# I79_000908 – Phosphoacetylglucosamine mutase in Cricetulus griseus

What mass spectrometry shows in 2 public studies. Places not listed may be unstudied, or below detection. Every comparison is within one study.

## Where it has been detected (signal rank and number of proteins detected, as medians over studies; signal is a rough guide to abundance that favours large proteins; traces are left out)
  CHO cells | rank 460 of 1100 (1 study)
  CHO-K1 cells | rank 420 of 670 (1 study)

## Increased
  concentrated feed (hyperosmolality) vs control medium addition, day 8 [CHO DP-12 cells in fed-batch suspension culture, day 8]: 1.7x (n=4)